== ATP5F1B – ATP synthase subunit beta, Sus scrofa [K7GLT8] ==

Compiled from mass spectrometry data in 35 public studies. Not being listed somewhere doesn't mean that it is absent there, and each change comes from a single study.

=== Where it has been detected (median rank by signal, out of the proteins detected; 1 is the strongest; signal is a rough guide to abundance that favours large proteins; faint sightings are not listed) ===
- anterior pituitary cells [rank 7 of 6400 (1 study)]
- kidney [rank 6 of 3300 (1 study)]
- granulosa cells [rank 6 of 3100 (1 study)]
- proximal colon [rank 7 of 3500 (1 study)]
- heart [rank 7 of 2400 (1 study)]
- cerebral cortex [rank 11 of 4600 (1 study)]
- caudate nucleus [rank 14 of 5100 (1 study)]
- liver [rank 16 of 5600 (1 study)]
- pancreatic ductal organoids [rank 21 of 8300 (1 study)]
- heart [rank 9 of 1400 (1 study)]
- heart left ventricle [rank 9 of 1300 (1 study)]
- jejunum [rank 17 of 3500 (1 study)]
- ileum [rank 18 of 3300 (1 study)]
- distal colon [rank 19 of 3200 (1 study)]
- stomach pylorus [rank 21 of 3000 (1 study)]
- cecum [rank 23 of 3500 (1 study)]
- vocal fold [rank 16 of 1600 (1 study)]
- IPEC-J2 cells [rank 19 of 2000 (1 study)]
- duodenum [rank 26 of 3500 (1 study)]
- IPEC-J2 cells (Sus scrofa with Salmonella enterica) [rank 21 of 2100 (1 study)]
- stomach fundus [rank 26 of 2400 (1 study)]
- pancreas [rank 46 of 6500 (2 studies, 38 to 55)]
- sperm [rank 26 of 1500 (2 studies, 13 to 39)]
- lung [rank 46 of 4200 (2 studies, 43 to 48)]
- feces (microbial community with Sus scrofa domesticus) [rank 9 of 160 (1 study)]
- endometrium [rank 51 of 5100 (1 study)]
- glomerulus [rank 28 of 1400 (1 study)]
- jejunum (Sus scrofa domesticus with Porcine epidemic diarrhea virus) [rank 29 of 1300 (1 study)]
- jejunum [rank 32 of 1300 (1 study)]
- skeletal muscle [rank 42 of 1900 (2 studies, 35 to 50)]
- airway leukocytes [rank 50 of 2400 (1 study)]
- sperm [rank 42 of 1700 (1 study)]
- lung lower lobe [rank 59 of 3200 (1 study)]
- lung upper lobe [rank 60 of 2900 (1 study)]
- lung [rank 82 of 4600 (1 study)]
- breast [rank 72 of 2200 (1 study)]
- small intestine submucosa [rank 68 of 1300 (1 study)]
- cerebral cortex [rank 18 of 44 (1 study)]
- fermented sausage (Sus scrofa with Lactococcus lactis) [rank 130 of 1900 (1 study)]
- skeletal muscle [rank 110 of 780 (1 study)]
- blood plasma [rank 340 of 1000 (1 study)]
- articular cartilage [rank 280 of 520 (1 study)]

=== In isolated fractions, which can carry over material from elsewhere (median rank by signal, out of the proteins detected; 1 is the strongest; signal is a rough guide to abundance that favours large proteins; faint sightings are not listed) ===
- liver, microsomes [rank 17 of 1600 (1 study)]
- liver, microsomes [rank 44 of 1800 (1 study)]
- gastric parietal cells, stimulation-associated vesicles [rank 83 of 2400 (1 study)]
- breast, decellularized extracellular matrix [rank 110 of 1300 (1 study)]
- gastric parietal cells, tubulovesicles [rank 160 of 2400 (1 study)]
- kidney, cytosol [rank 430 of 1600 (1 study)]

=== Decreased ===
- Duchenne muscular dystrophy model (DMD exon 52 deletion) vs wild type, in skeletal muscle (tibialis cranialis) of 3.5-month-old pigs: 2x (n=3)